**RNF185 E3 ubiquitin-protein ligase RNF185 in Homo sapiens**

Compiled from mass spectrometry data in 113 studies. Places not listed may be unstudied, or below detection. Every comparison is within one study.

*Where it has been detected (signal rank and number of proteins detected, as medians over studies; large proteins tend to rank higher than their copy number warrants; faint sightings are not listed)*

induced hepatocytes: no. 1300 of 5900 (1 study)
hepatocytes: no. 1800 of 4500 (5 studies, 1400 to 2300)
hepatic stellate cells: no. 2600 of 6400 (1 study)
OCI-AML2 cells: no. 2200 of 4400 (1 study)
iPSC-derived cardiomyocytes: no. 3500 of 11000 (1 study)
CD4+ T cells: no. 3000 of 7700 (1 study)
colon goblet cells: no. 2900 of 6800 (1 study)
PANC-1 cells: no. 3300 of 8600 (1 study)
colon organoids: no. 3100 of 7500 (1 study)
lung: no. 3700 of 9800 (2 studies, 1200 to 6100)
SH-SY5Y cells: no. 3600 of 9400 (3 studies, 2200 to 6200)
HT-1080 cells: no. 2700 of 5000 (1 study)
H441 cells: no. 2900 of 5500 (2 studies, 1800 to 4000)
liver sinusoidal endothelial cells: no. 3300 of 6800 (1 study)
IMR-90 cells: no. 3500 of 7500 (1 study)
prostate cancer cells: no. 4000 of 9600 (1 study)
skin fibroblasts: no. 3500 of 7300 (2 studies, 2500 to 4500)
liver spheroids: no. 3300 of 5900 (1 study)
PSN1 cells: no. 4000 of 8900 (1 study)
transplanted colon organoids: no. 3600 of 6700 (1 study)
HT-29 cells: no. 4200 of 9100 (3 studies, 3900 to 6300)
HEK293T cells: no. 3600 of 6400 (3 studies, 1900 to 3800)
RCC4 cells: no. 3600 of 6300 (1 study)
colon: no. 3400 of 5600 (2 studies, 2900 to 3900)
HUVEC: no. 4300 of 8900 (2 studies, 3900 to 4800)
MIA PaCa-2 cells: no. 3900 of 6900 (2 studies, 2100 to 5600)
pericytes (Homo sapiens with Severe acute respiratory syndrome coronavirus 2): no. 3800 of 6500 (1 study)
1321N1 cells: no. 4900 of 11000 (1 study)
neural progenitor cells: no. 3800 of 6500 (2 studies)
NCI-H1975 cells: no. 4300 of 7900 (1 study)
aortic endothelial cells: no. 4400 of 8600 (1 study)
skin organoid epidermis: no. 4100 of 7100 (1 study)
MRC-5 cells: no. 3700 of 5900 (1 study)
HAP1 cells: no. 4100 of 7100 (3 studies, 3900 to 4300)
MRC-5 cells (Homo sapiens with Simian adenovirus Y25 with Severe acute respiratory syndrome coronavirus 2): no. 3700 of 5900 (1 study)
blood outgrowth endothelial cells: no. 4400 of 8300 (1 study)
differentiated neural progenitor cells: no. 3800 of 5900 (1 study)
astrocytes (Homo sapiens with Human immunodeficiency virus 1 with Severe acute respiratory syndrome coronavirus 2): no. 3700 of 5600 (1 study)
SK-MEL-147 cells: no. 4400 of 8000 (1 study)
gastric cancer cell lines: no. 4300 of 7500 (1 study)
DAOY cells: no. 4100 of 7000 (1 study)
LPS141 cells: no. 4500 of 8200 (1 study)
astrocytes (Homo sapiens with Severe acute respiratory syndrome coronavirus 2): no. 3700 of 5600 (1 study)
MCF10A cells: no. 4200 of 7200 (3 studies, 4100 to 4600)
HCT116 cells: no. 4600 of 8300 (3 studies, 3300 to 6200)
pericytes (Homo sapiens with Human immunodeficiency virus 1 with Severe acute respiratory syndrome coronavirus 2): no. 4000 of 6500 (1 study)
HEK293 cells: no. 4300 of 7100 (10 studies, middle half 3100 to 4900)
proximal tubular epithelial cells: no. 4000 of 6400 (1 study)
Calu-3 cells: no. 4300 of 7400 (1 study)
kidney endothelial cells: no. 4700 of 8500 (1 study)
A673 cells: no. 4000 of 6300 (1 study)
liver endothelial cells: no. 4700 of 8400 (1 study)
brain endothelial cells: no. 4700 of 8500 (1 study)
N/TERT-1 keratinocytes: no. 4300 of 6900 (1 study)
SK-MEL-28 cells: no. 5500 of 11000 (1 study)
SW620 cells: no. 4500 of 7200 (1 study)
MV4-11 cells: no. 4300 of 6700 (3 studies, 2200 to 4600)
MCF7 cells: no. 4700 of 7900 (2 studies, 4500 to 4900)
cardiac endothelial cells: no. 4900 of 8400 (1 study)
lung endothelial cells: no. 4900 of 8500 (1 study)
valve interstitial cells: no. 4700 of 7600 (1 study)
A-498 cells: no. 4700 of 7400 (1 study)
QBI-293 cells: no. 4500 of 7000 (1 study)
Calu-3 cells (Homo sapiens with Severe acute respiratory syndrome coronavirus 2): no. 4700 of 7400 (1 study)
SK-MEL-2 cells: no. 4900 of 8000 (1 study)
EBC-1 cells: no. 4700 of 7100 (1 study)
A549 cells: no. 4900 of 7700 (6 studies, 2100 to 5400)
SW1463 cells: no. 5200 of 8600 (1 study)
pericytes: no. 4500 of 6500 (1 study)
glioblastoma cells: no. 5200 of 8700 (2 studies, 3500 to 7000)
BLM cells: no. 4900 of 7700 (1 study)
ovarian tumor: no. 5400 of 8900 (1 study)
RC-K8 cells: no. 5100 of 7800 (1 study)
cultured cancer cells: no. 5300 of 8300 (1 study)
WM239A cells: no. 4900 of 7200 (1 study)
Merkel cell carcinoma xenograft tumor (Homo sapiens with Mus musculus): no. 6000 of 11000 (1 study)
BT-549 cells: no. 5100 of 7500 (1 study)
NCI-H2030 cells: no. 5200 of 7900 (1 study)
K562 cells: no. 5300 of 8000 (2 studies, 4600 to 5900)
endothelial colony forming cells: no. 5400 of 8300 (1 study)
LP-1 cells: no. 5400 of 8100 (1 study)
NCI-H929 cells: no. 5600 of 8500 (1 study)
Huh7 cells: no. 6300 of 11000 (1 study)
LS180 cells: no. 6400 of 11000 (1 study)
A431 cells: no. 5500 of 7900 (1 study)
iPSC-derived macrophages: no. 5900 of 9100 (1 study)
SNU-C5 cells (Homo sapiens with Escherichia coli): no. 6300 of 9100 (1 study)
MDA-MB-468 cells: no. 7300 of 11000 (1 study)

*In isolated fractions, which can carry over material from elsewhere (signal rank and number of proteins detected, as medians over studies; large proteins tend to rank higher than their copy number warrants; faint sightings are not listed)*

HEK293F cells, microsomes: no. 660 of 3500 (1 study)
IMR-90 cells, soluble fraction: no. 2000 of 7100 (1 study)

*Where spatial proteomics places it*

endoplasmic reticulum: A549 cells
cytosol (UniProt gives mitochondrion and endoplasmic reticulum): SGBS adipocytes

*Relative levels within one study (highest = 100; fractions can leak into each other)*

fractions of HEK293T cells: SEC61b-positive ER membrane vesicles 100, microsomes 23, whole 12

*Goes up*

osteogenic induction for 14 days vs growth medium (day 0), mock control cells, in human ASC/TERT1 adipose-derived mesenchymal stem cells carrying an empty vector: 2.5× (n=3)
Torin plus ATR inhibitor vs Torin alone, in cultured human cells (FamB set): 1.8× (n=4)
STM METTL3 inhibitor vs DMSO, in cultured human cells: 1.3× (n=4)
embryoid body differentiation vs undifferentiated stem cells, in embryoid bodies differentiated from human HS980 embryonic stem cells vs human HS980 embryonic stem cells: 1.3× (n=3)
elesclomol with CuCl2 vs vehicle (DMSO), in human HT-1080 fibrosarcoma cells: 1.4× (n=3)
day 60 vs day 5 of maturation, cTnC D65A mutant, in human iPSC-derived cardiomyocytes: 8.3× (n=3)
1000 nM PTN vs untreated, in human iPSC-derived microglia-like cells: 1.9× (n=4)
RMC-7977 (168 h) vs DMSO, in human PANC-1 pancreatic cancer cells: 1.5× (n=3)
day 8 vs day 0 of neuronal induction, 2D culture, in human ReNcell neural stem cells differentiated into neurons: 1.5× (n=2)
day 18 vs day 0 of neuronal induction, 2D culture, in human ReNcell neural stem cells differentiated into neurons: 1.4× (n=2)
day 18 vs day 0 of neuronal induction, 3D culture, in human ReNcell neural stem cells differentiated into neurons: 1.4× (n=2)
rosiglitazone vs DMSO (8 days), in in vitro differentiated human SGBS adipocytes: 2× (n=3)
10 µM TBBPS vs DMSO (8 days), in in vitro differentiated human SGBS adipocytes: 1.7× (n=4)
10 µM TCBPA vs DMSO (8 days), in in vitro differentiated human SGBS adipocytes: 1.8× (n=4)
10 µM TCBPS vs DMSO (8 days), in in vitro differentiated human SGBS adipocytes: 1.7× (n=4)
VZV infection (22 h) vs uninfected, in human SK-N-BE2 neuroblastoma cells: 2× (n=4)
VZV infection (30 h) vs uninfected, in human SK-N-BE2 neuroblastoma cells: 1.9× (n=4)

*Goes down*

HNF4A DNA-binding domain deletion vs wild type, at day 9, in hepatic progenitor cells (day 9 of differentiation) derived from human embryonic stem cells: 2.5× (n=4)
HNF4A SUMO consensus motif mutant (K365R, D367A) vs wild type, at day 9, in hepatic progenitor cells (day 9 of differentiation) derived from human embryonic stem cells: 2.4× (n=4)
narciclasine (24 h) vs DMSO, in human HMC3 microglial cells: 1.8× (n=3)
chronic BRAF-inhibitor resistant vs parental, both DMSO-treated, in human K029A melanoma cells: 2.7× (n=3)
5 uM brequinar (7 days) vs DMSO, in human PaTu-8902 pancreatic cancer cells: 1.8× (n=3)

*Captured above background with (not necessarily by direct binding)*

TurboID-KCNK3 pull-down vs YFP or empty-vector control, in streptavidin pull-downs of biotinylated proteins from human cells expressing TurboID constructs: quantified only in TurboID-KCNK3 (n=4)
wild-type envelope pull-down vs control pull-down, in anti-FLAG pull-downs from human HaCaT keratinocytes expressing FLAG-tagged dengue virus envelope protein: quantified only in HaCaT WT E (n=3)
SLC12A6 pull-down vs GFP-SH control pull-down, in Strep-Tactin pull-downs from human HEK293 cells with doxycycline-induced tagged protein expression: quantified only in SLC12A6 bait (n=2)
ER-tag anti-HA IP vs control-tag IP, in human HEK293T cells expressing EMC3-mScarlet epitope-tag constructs: quantified only in ER IP (n=3)
wild-type envelope pull-down vs control pull-down, in anti-FLAG pull-downs from human Huh7 cells expressing FLAG-tagged dengue virus envelope protein: quantified only in Huh7 WT E (n=3)
E273T envelope pull-down vs control pull-down, in anti-FLAG pull-downs from human Huh7 cells expressing FLAG-tagged dengue virus envelope protein: quantified only in Huh7 E273T (n=3)
NS2A BioID vs negative control, in BioID proximity-labelled proteins from human T-REx HEK293 cells: quantified only in NS2A (n=3)

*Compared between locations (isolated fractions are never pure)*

liver sinusoidal endothelial cells vs hepatocytes, in Homo sapiens: 5.2× lower (n=3)
PC3 vs 22RV1 cells, both vehicle controls in full medium, in Homo sapiens: 4.8× lower (n=2)

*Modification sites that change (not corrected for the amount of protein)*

T106 phosphorylation (Q96GF1): hypoxia and glucose deprivation vs normoxia and glucose-replete, in human 5637 bladder cancer cells: 2× lower (n=3)
T106 phosphorylation (Q96GF1): 2 µM rosiglitazone vs solvent control, in differentiated human SGBS adipocytes at day 12: 3.1× lower (n=4)
T106 phosphorylation (Q96GF1): 4 days vs 0 min of differentiation, in human pluripotent stem cells differentiating into cerebral organoids: 1.6× lower (n=4)
T106 phosphorylation (Q96GF1): 8 days vs 0 min of differentiation, in human pluripotent stem cells differentiating into cerebral organoids: 1.5× lower (n=4)